## Mus musculus Klra2 Killer cell lectin-like receptor 2 [Q60660]

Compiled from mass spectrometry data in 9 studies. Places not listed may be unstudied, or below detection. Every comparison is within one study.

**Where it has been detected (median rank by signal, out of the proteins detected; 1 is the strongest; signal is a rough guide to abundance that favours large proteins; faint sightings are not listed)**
  peritoneal macrophages: rank 2200 of 6800 (1 study)
  bone marrow monocytes: rank 1900 of 4100 (1 study)
  synovial fluid cells: rank 1900 of 3100 (1 study)
  hepatoma cells: rank 3400 of 8600 (1 study)
  splenic red pulp macrophages: rank 3200 of 6400 (1 study)
  spinal cord macrophages: rank 4100 of 8400 (1 study)
  bone marrow inflammatory monocytes: rank 4200 of 6700 (1 study)

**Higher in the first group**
  bone marrow-derived macrophages differentiated in vitro with M-CSF from C57BL/6J mice | LPS (10 ng/ml, 24 h) vs untreated | 38-fold (n=4)
  decellularized extracellular matrix of colon from mice | DSS colitis day 10 vs healthy | 2.3-fold (n=5)
  decellularized extracellular matrix of colon from mice | DSS colitis day 80 vs healthy | 4-fold (n=5)
  leukemia stem cell-enriched GFP+Kit+ bone marrow cells from mice transplanted with LSK cells transduced with an oncogene | AML1-ETO-driven vs MLL-AF9-driven leukemia | quantified only in AML1-ETO (n=4)